petB Cytochrome b6 in Chlamydomonas reinhardtii

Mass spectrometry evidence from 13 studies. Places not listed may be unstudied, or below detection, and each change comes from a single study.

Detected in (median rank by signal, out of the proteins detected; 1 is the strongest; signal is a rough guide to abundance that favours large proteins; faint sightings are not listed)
• cultured cells  #140 of 2400 (10 studies, middle half 79 to 460)

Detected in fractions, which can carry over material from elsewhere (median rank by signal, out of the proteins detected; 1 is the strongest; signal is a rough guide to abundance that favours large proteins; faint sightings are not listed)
• thylakoids, BN-PAGE gel region  #14 of 820 (1 study)
• chloroplasts, thylakoid membranes  #35 of 380 (1 study)
• cultured cells, thylakoids  #180 of 2200 (1 study)
• cultured cells, membranes  #410 of 1800 (1 study)

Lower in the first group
• high light for 24 h vs normal light [Chlamydomonas reinhardtii cells grown photoautotrophically in TP medium (strains CC-124, CC-125 and CC-4375 IFT46::YFP)]: 1.6-fold (n=12)